# Mouse corpus callosum 7 days after lysolecithin-induced demyelination versus uninjected controls (1 to 263 of 526)

Lysolecithin (lysophosphatidylcholine) disrupts myelin membranes. Injected into the corpus callosum, it causes a focal demyelinating lesion that attracts microglia and macrophages before remyelination begins. Lesion tissue at 7 days after injection was compared with corpus callosum from mice that received no injection. Needle injury is therefore part of the difference.

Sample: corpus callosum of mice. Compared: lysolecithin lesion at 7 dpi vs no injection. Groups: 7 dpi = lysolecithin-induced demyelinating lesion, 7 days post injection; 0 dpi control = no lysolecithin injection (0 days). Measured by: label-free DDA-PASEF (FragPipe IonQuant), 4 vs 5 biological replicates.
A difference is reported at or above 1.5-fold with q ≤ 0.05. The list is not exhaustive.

Of 4547 proteins tested, 426 were higher and 100 lower in “7 dpi” than in “0 dpi control”.

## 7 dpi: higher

| gene | protein | fold | q |
| --- | --- | --- | --- |
| Vim | Vimentin | 21-fold | 3e-07 |
| Gfap | Glial fibrillary acidic protein | 12-fold | 8e-08 |
| Grn | Progranulin | 11-fold | 3e-07 |
| Hcls1 | Hematopoietic lineage cell-specific protein | 8.8-fold | 2e-05 |
| Npl | N-acetylneuraminate lyase | 7.9-fold | 5e-06 |
| Itgb2 | Integrin beta-2 | 7.7-fold | 3e-07 |
| Itgam | Integrin alpha-M | 7.5-fold | 7e-07 |
| Ctsz | Cathepsin Z | 7.5-fold | 3e-07 |
| Alb | Albumin | 6.2-fold | 0.003 |
| Rpl30 | Large ribosomal subunit protein eL30 | 6.2-fold | 0.0008 |
| Lcp1 | Plastin-2 | 6.2-fold | 2e-07 |
| Rpl27 | Large ribosomal subunit protein eL27 | 6.2-fold | 0.002 |
| Apoa1 | Apolipoprotein A-I | 6.1-fold | 0.01 |
| Lgals1 | Galectin-1 | 5.7-fold | 2e-07 |
| Serpina1b | Alpha-1-antitrypsin 1-2 | 5.6-fold | 0.01 |
| Bin2 | Bridging integrator 2 | 5.4-fold | 0.0005 |
| Hexb | Beta-hexosaminidase subunit beta | 5.3-fold | 9e-08 |
| Fabp7 | Fatty acid-binding protein, brain | 5.3-fold | 8e-08 |
| Hk2 | Hexokinase-2 | 5.3-fold | 6e-06 |
| Pld1 | Phospholipase D1 | 5.2-fold | 0.0001 |
| Anxa3 | Annexin A3 | 5-fold | 8e-08 |
| Anxa2 | Annexin A2 | 5-fold | 8e-08 |
| Rps8 | Small ribosomal subunit protein eS8 | 4.8-fold | 0.0007 |
| Ctsd | Cathepsin D | 4.8-fold | 8e-08 |
| Itgb5 | Integrin beta-5 | 4.7-fold | 0.0003 |
| Nckap1l | Nck-associated protein 1-like | 4.7-fold | 0.0001 |
| Clic1 | Chloride intracellular channel protein 1 | 4.6-fold | 9e-08 |
| Serpina1c | Alpha-1-antitrypsin 1-3 | 4.4-fold | 0.006 |
| Arhgdib | Rho GDP-dissociation inhibitor 2 | 4.4-fold | 8e-07 |
| Itih3 | Inter-alpha-trypsin inhibitor heavy chain H3 | 4.2-fold | 0.02 |
| Lgmn | Legumain | 4.2-fold | 8e-06 |
| Flna | Filamin-A | 4.2-fold | 2e-05 |
| Iqgap1 | Ras GTPase-activating-like protein IQGAP1 | 4.1-fold | 9e-07 |
| Tagln2 | Transgelin-2 | 4-fold | 7e-07 |
| Serpina3k | Serine protease inhibitor A3K | 3.9-fold | 0.01 |
| Hexa | Beta-hexosaminidase subunit alpha | 3.8-fold | 2e-06 |
| Arpc1b | Actin-related protein 2/3 complex subunit 1B | 3.8-fold | 3e-07 |
| Ctsb | Cathepsin B | 3.8-fold | 4e-06 |
| Stat1 | Signal transducer and activator of transcription 1 | 3.6-fold | 2e-06 |
| Fermt3 | Fermitin family homolog 3 | 3.6-fold | 0.0004 |
| Ahsg | Alpha-2-HS-glycoprotein | 3.6-fold | 0.02 |
| Lpcat2 | Lysophosphatidylcholine acyltransferase 2 | 3.6-fold | 0.004 |
| Tbc1d10b | TBC1 domain family member 10B | 3.5-fold | 0.0002 |
| Tagln | Transgelin | 3.5-fold | 0.01 |
| C1qc | Complement C1q subcomponent subunit C | 3.5-fold | 1e-06 |
| Dhrs1 | Dehydrogenase/reductase SDR family member 1 | 3.4-fold | 5e-09 |
| Srsf1 | Serine/arginine-rich splicing factor 1 | 3.4-fold | 0.0002 |
| C1qb | Complement C1q subcomponent subunit B | 3.4-fold | 3e-06 |
| Anxa4 | Annexin A4 | 3.3-fold | 8e-08 |
| Abi3 | ABI gene family member 3 | 3.3-fold | 0.0007 |
| Rplp0 | Large ribosomal subunit protein uL10 | 3.3-fold | 1e-05 |
| Gusb | Beta-glucuronidase | 3.3-fold | 0.0001 |
| Hnrnpc | Heterogeneous nuclear ribonucleoproteins C1/C2 | 3.3-fold | 6e-05 |
| Scamp2 | Secretory carrier-associated membrane protein 2 | 3.3-fold | 8e-07 |
| Serpina1e | Alpha-1-antitrypsin 1-5 | 3.2-fold | 0.04 |
| H1-3 | Histone H1.3 | 3.2-fold | 0.0002 |
| Ctsa | Lysosomal protective protein | 3.2-fold | 6e-06 |
| Apoe | Apolipoprotein E | 3.1-fold | 1e-05 |
| Msn | Moesin | 3-fold | 3e-08 |
| C1qa | Complement C1q subcomponent subunit A | 3-fold | 6e-06 |
| Itga6 | Integrin alpha-6 | 2.9-fold | 3e-06 |
| Rpl27a | Large ribosomal subunit protein uL15 | 2.9-fold | 0.007 |
| Ppp1r9b | Neurabin-2 | 2.9-fold | 2e-05 |
| Nhlrc3 | NHL repeat-containing protein 3 | 2.9-fold | 0.001 |
| Rps13 | Small ribosomal subunit protein uS15 | 2.9-fold | 0.01 |
| Rplp1 | Large ribosomal subunit protein P1 | 2.9-fold | 4e-06 |
| Rplp2 | Large ribosomal subunit protein P2 | 2.9-fold | 0.0001 |
| Sgpl1 | Sphingosine-1-phosphate lyase 1 | 2.9-fold | 3e-07 |
| Rpl12 | Large ribosomal subunit protein uL11 | 2.8-fold | 4e-06 |
| Htra1 | Serine protease HTRA1 | 2.8-fold | 0.0009 |
| Psme2 | Proteasome activator complex subunit 2 | 2.8-fold | 2e-06 |
| Serpinh1 | Serpin H1 | 2.7-fold | 4e-06 |
| Man2b1 | Lysosomal alpha-mannosidase | 2.7-fold | 8e-06 |
| Asph | Aspartyl/asparaginyl beta-hydroxylase | 2.7-fold | 0.0005 |
| Lamp2 | Lysosome-associated membrane glycoprotein 2 | 2.7-fold | 1e-06 |
| Slc14a1 | Urea transporter 1 | 2.7-fold | 0.005 |
| Git2 | ARF GTPase-activating protein GIT2 | 2.6-fold | 0.0001 |
| Ppp1r14b | Protein phosphatase 1 regulatory subunit 14B | 2.6-fold | 0.003 |
| C4b | Complement C4-B | 2.6-fold | 0.003 |
| Dhx9 | ATP-dependent RNA helicase A | 2.6-fold | 0.0008 |
| Psme1 | Proteasome activator complex subunit 1 | 2.5-fold | 1e-06 |
| Tln1 | Talin-1 | 2.5-fold | 3e-07 |
| Kctd12 | BTB/POZ domain-containing protein KCTD12 | 2.5-fold | 1e-05 |
| Lamp1 | Lysosome-associated membrane glycoprotein 1 | 2.5-fold | 4e-06 |
| Rrbp1 | Ribosome-binding protein 1 | 2.5-fold | 3e-07 |
| Glb1 | Beta-galactosidase | 2.5-fold | 2e-05 |
| Jpt2 | Jupiter microtubule associated homolog 2 | 2.5-fold | 0.0002 |

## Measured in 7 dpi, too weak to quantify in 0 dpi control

| symbol | protein | replicates detected |
| --- | --- | --- |
| Lgals3 | Galectin-3 | 4/4 |
| Stard5 | StAR-related lipid transfer protein 5 | 4/4 |
| Mpeg1 | Macrophage-expressed gene 1 protein | 4/4 |
| Itih1 | Inter-alpha-trypsin inhibitor heavy chain H1 | 4/4 |
| S100a4 | Protein S100-A4 | 4/4 |
| Rnf213 | E3 ubiquitin-protein ligase RNF213 | 4/4 |
| Gvin1 | Interferon-induced very large GTPase 1 | 4/4 |
| Aif1 | Allograft inflammatory factor 1 | 4/4 |
| Igfbp5 | Insulin-like growth factor-binding protein 5 | 4/4 |
| Serpina3n | Serine protease inhibitor A3N | 4/4 |
| Slc22a4 | Solute carrier family 22 member 4 | 4/4 |
| Cd68 | Macrosialin | 4/4 |
| Gpnmb | Transmembrane glycoprotein NMB | 4/4 |
| Lyz2 | Lysozyme C-2 | 4/4 |
| Lgals3bp | Galectin-3-binding protein | 4/4 |
| Tab3 | TGF-beta-activated kinase 1 and MAP3K7-binding protein 3 | 4/4 |
| Cd44 | CD44 antigen | 4/4 |
| Polr2b | DNA-directed RNA polymerase II subunit RPB2 | 4/4 |
| Hpx | Hemopexin | 4/4 |
| Rpl28 | Large ribosomal subunit protein eL28 | 4/4 |
| Lpl | Lipoprotein lipase | 4/4 |
| Fmnl2 | Formin-like protein 2 | 4/4 |
| H2-D1 | H-2 class I histocompatibility antigen, D-B alpha chain | 4/4 |
| H1-1 | Histone H1.1 | 4/4 |
| Nwd2 | NACHT and WD repeat domain-containing protein 2 | 4/4 |
| Kng1 | Kininogen-1 | 4/4 |
| Tap2 | Antigen peptide transporter 2 | 4/4 |
| Rac2 | Ras-related C3 botulinum toxin substrate 2 | 4/4 |
| Rpl10a | Large ribosomal subunit protein uL1 | 4/4 |
| Rab32 | Ras-related protein Rab-32 | 4/4 |
| Ifit3 | Interferon-induced protein with tetratricopeptide repeats 3 | 4/4 |
| Bmp2k | BMP-2-inducible protein kinase | 4/4 |
| Rpl13 | Large ribosomal subunit protein eL13 | 4/4 |
| Rpl15 | Large ribosomal subunit protein eL15 | 4/4 |
| Tor1aip2 | Torsin-1A-interacting protein 2 | 4/4 |
| Ctsc | Dipeptidyl peptidase 1 | 4/4 |
| Rpl4 | Large ribosomal subunit protein uL4 | 4/4 |
| Rbmxl1 | RNA binding motif protein, X-linked-like-1 | 4/4 |
| Rpl32 | Large ribosomal subunit protein eL32 | 4/4 |
| Ly86 | Lymphocyte antigen 86 | 4/4 |
| Rpl6 | Large ribosomal subunit protein eL6 | 4/4 |
| Psmb8 | Proteasome subunit beta type-8 | 4/4 |
| Rpl7a | Large ribosomal subunit protein eL8 | 4/4 |
| Pon3 | Serum paraoxonase/lactonase 3 | 4/4 |
| Inpp5d | Phosphatidylinositol 3,4,5-trisphosphate 5-phosphatase 1 | 4/4 |
| Hk3 | Hexokinase-3 | 4/4 |
| Cx3cr1 | CX3C chemokine receptor 1 | 4/4 |
| Flnc | Filamin-C | 4/4 |
| Apbb1ip | Amyloid beta A4 precursor protein-binding family B member 1-interacting protein | 4/4 |
| Gc | Vitamin D-binding protein | 4/4 |
| Ptprc | Receptor-type tyrosine-protein phosphatase C | 4/4 |
| Rpl21 | Large ribosomal subunit protein eL21 | 4/4 |
| Lipa | Lysosomal acid lipase/cholesteryl ester hydrolase | 4/4 |
| Rpl18a | Large ribosomal subunit protein eL20 | 4/4 |
| Unc93b1 | Protein unc-93 homolog B1 | 4/4 |
| Q8WUR0 | Protein C19orf12 homolog | 4/4 |
| Rpl8 | Large ribosomal subunit protein uL2 | 4/4 |
| Pycard | Apoptosis-associated speck-like protein containing a CARD | 4/4 |
| Ifi204 | Interferon-activable protein 204 | 4/4 |
| Rpl7 | Large ribosomal subunit protein uL30 | 4/4 |
| Tuba1c | Tubulin alpha-1C chain | 4/4 |
| Kalrn | Kalirin | 4/4 |
| Rpl14 | Large ribosomal subunit protein eL14 | 4/4 |
| Vav1 | Proto-oncogene vav | 4/4 |
| Cmtm3 | CKLF-like MARVEL transmembrane domain-containing protein 3 | 4/4 |
| Myo9b | Unconventional myosin-IXb | 4/4 |
| Cntf | Ciliary neurotrophic factor | 4/4 |
| Plg | Plasminogen | 4/4 |
| Fga | Fibrinogen alpha chain | 4/4 |
| Rnase4 | Ribonuclease 4 | 4/4 |
| Tax1bp3 | Tax1-binding protein 3 | 4/4 |
| Olfml3 | Olfactomedin-like protein 3 | 4/4 |
| Csf1r | Macrophage colony-stimulating factor 1 receptor | 4/4 |
| Ugt1a7 | UDP-glucuronosyltransferase 1A7 | 4/4 |
| Ctsh | Pro-cathepsin H | 4/4 |
| Dpm3 | Dolichol-phosphate mannosyltransferase subunit 3 | 4/4 |

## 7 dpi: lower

| gene | name | fold | q |
| --- | --- | --- | --- |
| Dock8 | Dedicator of cytokinesis protein 8 | 4.4-fold | 6e-07 |
| Gprc5b | G-protein coupled receptor family C group 5 member B | 2-fold | 0.002 |
| Glcci1 | Glucocorticoid-induced transcript 1 protein | 1.9-fold | 0.002 |
| Ttbk1 | Tau-tubulin kinase 1 | 1.9-fold | 3e-05 |
| Camkk2 | Calcium/calmodulin-dependent protein kinase kinase 2 | 1.9-fold | 5e-05 |
| Crtc1 | CREB-regulated transcription coactivator 1 | 1.8-fold | 6e-06 |
| Camk2n1 | Calcium/calmodulin-dependent protein kinase II inhibitor 1 | 1.8-fold | 0.0004 |
| Zc2hc1a | Zinc finger C2HC domain-containing protein 1A | 1.8-fold | 4e-06 |
| Sox10 | Transcription factor SOX-10 | 1.8-fold | 0.004 |
| Dgkz | Diacylglycerol kinase zeta | 1.8-fold | 0.0002 |
| Rps6kb1 | Ribosomal protein S6 kinase beta-1 | 1.8-fold | 0.02 |
| Lsm14b | Protein LSM14 homolog B | 1.7-fold | 0.005 |
| Hdgfl3 | Hepatoma-derived growth factor-related protein 3 | 1.7-fold | 0.0008 |
| Pllp | Plasmolipin | 1.6-fold | 0.02 |
| Map6d1 | MAP6 domain-containing protein 1 | 1.6-fold | 6e-05 |
| Anln | Anillin | 1.6-fold | 0.007 |
| Serpinb1a | Leukocyte elastase inhibitor A | 1.6-fold | 8e-05 |
| Zfand2b | AN1-type zinc finger protein 2B | 1.6-fold | 0.007 |
| Map7d2 | MAP7 domain-containing protein 2 | 1.6-fold | 5e-05 |
| Hdac11 | Histone deacetylase 11 | 1.6-fold | 0.0003 |
| Fam177a1 | Protein FAM177A1 | 1.6-fold | 0.0006 |
| Cdc42se2 | CDC42 small effector protein 2 | 1.6-fold | 0.0004 |
| Wipi2 | WD repeat domain phosphoinositide-interacting protein 2 | 1.6-fold | 0.0004 |
| Map1a | Microtubule-associated protein 1A | 1.6-fold | 1e-05 |
| Nrgn | Neurogranin | 1.6-fold | 0.001 |
| Opalin | Opalin | 1.6-fold | 0.0002 |
| Aagab | Alpha- and gamma-adaptin-binding protein p34 | 1.6-fold | 0.01 |
| Cds1 | Phosphatidate cytidylyltransferase 1 | 1.6-fold | 0.01 |
| Prkcz | Protein kinase C zeta type | 1.6-fold | 0.006 |
| Ppp1r14a | Protein phosphatase 1 regulatory subunit 14A | 1.6-fold | 0.01 |
| Shisa9 | Protein shisa-9 | 1.6-fold | 0.002 |
| Fbxl16 | F-box/LRR-repeat protein 16 | 1.6-fold | 2e-05 |
| Daam2 | Disheveled-associated activator of morphogenesis 2 | 1.5-fold | 2e-05 |
| Fa2h | Fatty acid 2-hydroxylase | 1.5-fold | 0.03 |
| Gabrb2 | Gamma-aminobutyric acid receptor subunit beta-2 | 1.5-fold | 0.005 |
| Hmgcs1 | Hydroxymethylglutaryl-CoA synthase, cytoplasmic | 1.5-fold | 0.002 |
| Mag | Myelin-associated glycoprotein | 1.5-fold | 0.0004 |
| Gpr37 | Prosaposin receptor GPR37 | 1.5-fold | 0.0004 |
| Ube3b | Ubiquitin-protein ligase E3B | 1.5-fold | 0.006 |
| Adcy8 | Adenylate cyclase type 8 | 1.5-fold | 0.02 |
| Lgi3 | Leucine-rich repeat LGI family member 3 | 1.5-fold | 2e-05 |
| Cacna1b | Voltage-dependent N-type calcium channel subunit alpha-1B | 1.5-fold | 0.005 |
| Efnb3 | Ephrin-B3 | 1.5-fold | 0.0003 |
| Agbl4 | Cytosolic carboxypeptidase 6 | 1.5-fold | 0.002 |
| Btbd8 | BTB/POZ domain-containing protein 8 | 1.5-fold | 2e-05 |
| Glo1 | Lactoylglutathione lyase | 1.5-fold | 0.002 |
| Adcy5 | Adenylate cyclase type 5 | 1.5-fold | 0.01 |
| Amer2 | APC membrane recruitment protein 2 | 1.5-fold | 9e-05 |
| Scn1a | Sodium channel protein type 1 subunit alpha | 1.5-fold | 0.005 |
| Nyap2 | Neuronal tyrosine-phosphorylated phosphoinositide-3-kinase adapter 2 | 1.5-fold | 0.002 |

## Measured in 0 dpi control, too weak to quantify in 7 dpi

| gene name | name | replicates detected |
| --- | --- | --- |
| Otud7a | OTU domain-containing protein 7A | 5/5 |
| Yod1 | Ubiquitin thioesterase OTU1 | 4/5 |
| Q8K1L6 | Uncharacterized protein C16orf74 homolog | 4/5 |
| Acan | Aggrecan core protein | 5/5 |
| Stambpl1 | AMSH-like protease | 4/5 |
| Tmed8 | Protein TMED8 | 5/5 |
| Tmem94 | Transmembrane protein 94 | 4/5 |
| Erbb4 | Receptor tyrosine-protein kinase erbB-4 | 5/5 |
| Abcg1 | ATP-binding cassette sub-family G member 1 | 4/5 |
| Gpr162 | Probable G-protein coupled receptor 162 | 5/5 |
| Psmg2 | Proteasome assembly chaperone 2 | 4/5 |
| Fam120b | Constitutive coactivator of peroxisome proliferator-activated receptor gamma | 5/5 |
| Emb | Embigin | 5/5 |
| Magt1 | Dolichyl-diphosphooligosaccharide--protein glycosyltransferase subunit MAGT1 | 5/5 |
| Atg4c | Cysteine protease ATG4C | 5/5 |
| Cdc42ep2 | Cdc42 effector protein 2 | 5/5 |
| Mtmr10 | Myotubularin-related protein 10 | 5/5 |
| Stard10 | START domain-containing protein 10 | 4/5 |
| Dhcr24 | Delta(24)-sterol reductase | 5/5 |
| Traf3 | TNF receptor-associated factor 3 | 4/5 |
| Nfix | Nuclear factor 1 X-type | 5/5 |
| Chtop | Chromatin target of PRMT1 protein | 5/5 |
| Q9CPS8 | Small membrane A-kinase anchor protein | 5/5 |
| Eef1akmt1 | EEF1A lysine methyltransferase 1 | 5/5 |
| Kif21b | Kinesin-like protein KIF21B | 4/5 |
| Ppp1r16b | Protein phosphatase 1 regulatory inhibitor subunit 16B | 5/5 |
| Podxl2 | Podocalyxin-like protein 2 | 4/5 |
| Lrfn1 | Leucine-rich repeat and fibronectin type III domain-containing protein 1 | 4/5 |
| Rwdd2a | RWD domain-containing protein 2A | 5/5 |
| Mapk11 | Mitogen-activated protein kinase 11 | 4/5 |
| Ntrk3 | NT-3 growth factor receptor | 5/5 |
| Pars2 | Probable proline--tRNA ligase, mitochondrial | 4/5 |
| Rffl | E3 ubiquitin-protein ligase rififylin | 4/5 |
| Tlcd3b | Ceramide synthase | 4/5 |
| Gas2l1 | GAS2-like protein 1 | 5/5 |
| Mctp1 | Multiple C2 and transmembrane domain-containing protein 1 | 5/5 |
| Igf1r | Insulin-like growth factor 1 receptor | 5/5 |
| Fam117b | Protein FAM117B | 4/5 |
| Cyb5r4 | Cytochrome b5 reductase 4 | 4/5 |
| Custos | Protein CUSTOS | 4/5 |
| Kcna3 | Potassium voltage-gated channel subfamily A member 3 | 4/5 |
| Stat5b | Signal transducer and activator of transcription 5B | 5/5 |
| Pmvk | Phosphomevalonate kinase | 5/5 |
| Tia1 | Cytotoxic granule associated RNA binding protein TIA1 | 4/5 |
| Chrm3 | Muscarinic acetylcholine receptor M3 | 4/5 |
| Speg | Striated muscle-specific serine/threonine-protein kinase | 4/5 |
| Map3k10 | Mitogen-activated protein kinase kinase kinase 10 | 4/5 |
| Bok | Bcl-2-related ovarian killer protein | 5/5 |
| Egln1 | Egl nine homolog 1 | 4/5 |
| Ksr2 | Kinase suppressor of Ras 2 | 4/5 |

Several markers of activated microglia and macrophages appear only in the lesion or rise strongly: Cd68, Csf1r, Aif1, Mpeg1 and Gpnmb are detected only in lesions, and the integrins Itgam and Itgb2 also increase. Reactive astrocyte proteins GFAP and vimentin rise too. Oligodendrocyte and myelin-associated proteins such as Sox10, Opalin, plasmolipin and anillin fall modestly, consistent with oligodendrocyte loss. Some plasma proteins (albumin, apolipoprotein A-I, alpha-1-antitrypsins) remain raised, reflecting blood-brain barrier leakage at the lesion.